## Macaca mulatta PEBP4 Phosphatidylethanolamine binding protein 4

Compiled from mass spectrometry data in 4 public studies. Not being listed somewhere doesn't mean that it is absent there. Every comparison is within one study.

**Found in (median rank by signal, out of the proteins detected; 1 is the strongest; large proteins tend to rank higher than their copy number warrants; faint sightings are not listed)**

- seminal plasma  no. 76 of 1600 (1 study)
- thyroid gland  no. 340 of 5000 (1 study)
- cerebrospinal fluid  no. 150 of 750 (1 study)

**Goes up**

- albumin-depleted amniotic fluid from pregnant rhesus macaques; gestation day 135 vs day 85: 2.2× (n=7)
- albumin-depleted amniotic fluid from pregnant rhesus macaques; gestation day 135 vs day 110: 1.6× (n=7)